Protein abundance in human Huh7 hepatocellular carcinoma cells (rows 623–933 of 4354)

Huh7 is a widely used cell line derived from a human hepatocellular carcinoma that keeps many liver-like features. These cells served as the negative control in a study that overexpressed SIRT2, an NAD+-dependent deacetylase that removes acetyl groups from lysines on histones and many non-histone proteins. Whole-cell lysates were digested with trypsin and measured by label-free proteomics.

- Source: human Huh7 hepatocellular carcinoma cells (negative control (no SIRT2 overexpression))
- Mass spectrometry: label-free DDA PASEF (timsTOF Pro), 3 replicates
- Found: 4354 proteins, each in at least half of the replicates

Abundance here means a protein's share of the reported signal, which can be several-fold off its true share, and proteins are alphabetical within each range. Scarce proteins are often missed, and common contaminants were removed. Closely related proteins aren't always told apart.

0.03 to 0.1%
- ACADSB
- AKAP12
- ARHGDIA
- ATAD3B
- ATIC
- ATL3
- CCT5
- CISD1
- CNNM3
- COLGALT1
- COPB1
- CORO1B
- CSE1L
- CTTN
- DDB1
- DDX3X
- DKC1
- ESYT1
- FASN
- FKBP10
- FKBP4
- FUBP1
- GLUD2
- GSTM3
- H2AZ2
- HIBADH
- HNRNPUL2
- IARS1
- IDH3B
- KEAP1
- KNTC1
- LAMP1
- LMNB1
- LSM2
- MAGT1
- MARS1
- MPST
- NAT10
- NDUFA5
- NDUFAB1
- NDUFB11
- NDUFV2
- PGD
- PSMA3
- PSMB4
- PSMC2
- PSMD1
- RALA
- RBM8A
- REEP5
- RPL26
- RPL36AL
- RTCB
- SAR1A
- SEC62
- SF3A1
- SF3B1
- SNRPA1
- STRN3
- SUCLA2
- TF
- THRAP3
- TMED7
- VAT1
- YWHAQ

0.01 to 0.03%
- AARS1
- ACAA1
- ACOT1
- ACOX1
- ACTR2
- ACTR3
- ADH5
- AIMP2
- AKAP8
- ALDH1B1
- ALDH7A1
- ANP32B
- ANPEP
- ANXA4
- APEX1
- ARPC2
- ARPC4
- ATP2B1
- ATP5MF
- ATP5MK
- B4GAT1
- BLVRB
- CA2
- CAPZB
- CASK
- CCDC47
- CD109
- CDC37
- CEMIP2
- CHCHD3
- CHDH
- CNN3
- COMT
- COPA
- COPG1
- COPZ1
- COX6A1
- CREB1
- CSTB
- CSTF2
- CTNNA1
- CTNND1
- CTSZ
- CUL3
- CYCS
- DARS2
- DCTN2
- DEK
- DHCR24
- DNAJC2
- DNAJC3
- DSTN
- EEF1E1
- EFTUD2
- EGFR
- EIF3B
- EIF3F
- EIF4G1
- EIF5
- ELOB
- ELOC
- EPRS1
- ERGIC1
- ERLIN1
- ERP44
- ETF1
- EZR
- F11R
- FAHD1
- FEN1
- FKBP1A
- FLNA
- FUBP3
- FUS
- GALNT2
- GAR1
- GCLM
- GLO1
- GLS
- GNAI3
- GNB2
- GOLGA4
- GOT1
- GRPEL1
- GRSF1
- GTF3C1
- GTPBP4
- H1-0
- HADH
- HCCS
- HDAC1
- HMGB1
- HSDL2
- HSPH1
- IARS2
- IKBIP
- ILVBL
- IPO5
- IPO7
- ITGA6
- ITGB1
- KARS1
- KPNA2
- LACTB
- LARS1
- LMNB2
- M6PR
- MAPRE1
- MARCKS
- MAU2
- MCM3
- MKI67
- MLEC
- MPDU1
- MRI1
- MRPL44
- MRPS22
- MVP
- MYOF
- NADK2
- NDUFA13
- NDUFB6
- NDUFS1
- NDUFS2
- NDUFV1
- NHERF1
- NHP2
- NIFK
- NIPSNAP1
- NOC2L
- NOLC1
- NOMO2
- NOP16
- NPC2
- NPTN
- NUP35
- NUP93
- OPA1
- PABPN1
- PAK1IP1
- PAPSS2
- PC
- PCK2
- PDHX
- PLEKHA5
- PLIN3
- PMPCA
- PNN
- PNPT1
- PPA2
- PPP2R1A
- PREB
- PRMT1
- PRPF8
- PSMB1
- PSMB2
- PSMB5
- PSMB7
- PSMC3
- PSMC4
- PSMC5
- PSMC6
- PSMD11
- PSMD13
- PSMD14
- PSMD2
- PSMD3
- PSMD6
- PSMD7
- PSPC1
- PTCD3
- PTPRK
- PTRH2
- PTTG1IP
- QRSL1
- RAB1B
- RANGAP1
- RBM34
- RBM39
- RCN1
- RCN2
- RDH11
- RFC1
- RFC2
- RPF2
- RPL38
- RPS29
- RRP12
- RUVBL1
- RUVBL2
- SAMM50
- SCD
- SCFD1
- SDF2L1
- SDHC
- SEC11A
- SEC13
- SF3A2
- SF3A3
- SF3B2
- SFXN3
- SLC16A1
- SLC25A10
- SLC25A11
- SLTM
- SMU1
- SNRNP40
- SNRPA
- SPCS1
- SPCS3
- SRP14
- SRSF10
- SRSF3
- ST13
- STRAP
- STT3B
- SUMO1
- SUPT16H
- SYNGR2
- TAGLN2
- TARS1
- TBRG4
- TM9SF4
- TMEM63B
- TMEM70
- TMX1
- TPD52L2
- TPM3
- TPR
- TRIM24
- TRMT10C
- TXN2
- U2AF1L5
- UAP1
- UBA1
- UBE2N
- UBR4
- UGGT1
- UQCR10
- UQCRB
- URB1
- USP14
- VKORC1
- WDR1
- WDR12
- ZNF326